# Bos taurus Torsin-1A-interacting protein 1 (TOR1AIP1)

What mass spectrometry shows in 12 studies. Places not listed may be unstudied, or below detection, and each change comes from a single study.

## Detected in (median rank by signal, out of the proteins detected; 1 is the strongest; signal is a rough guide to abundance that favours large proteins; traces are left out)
- arcuate nucleus; rank 720 of 4300 (1 study)
- testis; rank 750 of 4400 (1 study)
- granulosa cells; rank 740 of 4100 (1 study)
- anterior pituitary; rank 840 of 3800 (1 study)
- endometrial epithelial cells; rank 640 of 1700 (1 study)
- peripheral blood lymphocytes; rank 970 of 1900 (1 study)
- kidney; rank 1900 of 5200 (1 study)
- cumulus cells; rank 1300 of 2100 (1 study)
- soft palate epithelial cells (Bos taurus with Foot-and-mouth disease virus); rank 1400 of 2400 (1 study)
- MDBK cells (Bos taurus with Caprine alphaherpesvirus 1); rank 1900 of 3100 (1 study)
- MDBK cells; rank 2000 of 3100 (1 study)

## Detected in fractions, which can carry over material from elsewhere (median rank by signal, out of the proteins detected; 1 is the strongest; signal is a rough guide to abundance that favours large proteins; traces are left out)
- ovarian medulla, decellularized extracellular matrix; rank 550 of 2200 (1 study)
- endometrium, decellularized extracellular matrix; rank 530 of 1900 (1 study)

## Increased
- conventional differentiation medium vs undifferentiated myoblasts in myoblast medium — primary bovine myoblast lines derived from skeletal muscle and expanded in culture — 1.8× (n=2)

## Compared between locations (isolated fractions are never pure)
- endometrium vs oviduct — Bos taurus decellularized extracellular matrix — 1.6× higher (n=10)